# Sfmbt1 – Scm-like with four MBT domains protein 1 in Mus musculus

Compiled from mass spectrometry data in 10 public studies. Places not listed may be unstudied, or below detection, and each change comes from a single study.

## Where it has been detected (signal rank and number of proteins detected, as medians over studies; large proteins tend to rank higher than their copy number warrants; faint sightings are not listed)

• embryo head [no. 4900 of 7400 (1 study)]
• bone marrow-derived macrophages [no. 5200 of 7800 (1 study)]

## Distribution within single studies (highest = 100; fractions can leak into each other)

• fractions of neural stem cells: nucleus 100, whole 30, cytosol 18

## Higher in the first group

• LPS and IL-4 (24 h) vs naive, in CD19+ B cells sorted from lymph nodes of adult C57BL/6 mice: 4.5-fold (n=3)
• TLR9 ligand added vs none, in wild-type B cells stimulated with anti-IgM and anti-CD40, in splenic CD23+ B cells from mice, purified and stimulated in vitro: 1.4-fold (n=4)
• TLR9 ligand added vs none, in Rock1 knockout B cells stimulated with anti-IgM and anti-CD40, in splenic CD23+ B cells from mice, purified and stimulated in vitro: 1.4-fold (n=4)
• anti-CD40 + IL-4 (40 h) vs naive, in B cells purified from lymph nodes of adult C57BL/6 mice: 2.7-fold (n=3)

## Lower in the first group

• rapamycin vs no rapamycin, both with anti-IgM + anti-CD40 + IL-4, in primary B cells from mouse lymph nodes, activated in culture: quantified only in IgM+CD40+IL-4 (n=3)
• Compound 27 Elovl1 inhibitor (7 days) vs vehicle, in membrane fraction of bone marrow cells from INR leukemic mice co-cultured with bone marrow endothelial cells: 1.9-fold (n=3)
• 24 h of epiblast-like cell induction vs untreated, in mouse embryonic stem cells (E14TG2a) differentiated towards epiblast-like cells: 2-fold (n=4)
• 48 h of epiblast-like cell induction vs untreated, in mouse embryonic stem cells (E14TG2a) differentiated towards epiblast-like cells: 1.9-fold (n=4)
• 72 h of epiblast-like cell induction vs untreated, in mouse embryonic stem cells (E14TG2a) differentiated towards epiblast-like cells: 1.6-fold (n=4)
• IL-4 vs untreated, in cultured primary mouse mast cells: quantified only in untreated (n=4)
• IgE and IL-4 vs untreated, in cultured primary mouse mast cells: quantified only in untreated (n=4)
• IL-4 and IL-33 vs untreated, in cultured primary mouse mast cells: quantified only in untreated (n=4)

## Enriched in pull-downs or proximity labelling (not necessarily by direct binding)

• BirA*-LSD1 pull-down vs BirA*-NLS, before retinoic acid, in streptavidin pull-downs from mouse embryonic stem cells stably expressing BirA* fusion proteins: quantified only in LSD1 0 h (n=4)
• BirA*-LSD1 pull-down vs BirA*-NLS, retinoic acid for 24 h, in streptavidin pull-downs from mouse embryonic stem cells stably expressing BirA* fusion proteins: 510-fold (n=4)
• BirA*-LSD1 pull-down vs BirA*-NLS, retinoic acid for 66 h, in streptavidin pull-downs from mouse embryonic stem cells stably expressing BirA* fusion proteins: 1200-fold (n=4)

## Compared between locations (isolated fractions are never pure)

• nucleus vs whole cell input, in mouse neural stem cells: 3.2-fold higher (n=4)
• nucleus vs cytosol, in mouse neural stem cells: 5.4-fold higher (n=4)

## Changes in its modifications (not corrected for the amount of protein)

• S772 phosphorylation (Q9JMD1): Ybx1 shRNA knockdown vs non-targeting shRNA, in mouse Ba/F3 pro-B cells expressing JAK2 V617F: 2-fold higher (n=4)
• S772 phosphorylation (Q9JMD1): 72 h of epiblast-like cell induction vs untreated, in mouse embryonic stem cells (E14TG2a) differentiated towards epiblast-like cells: 2.5-fold higher (n=4)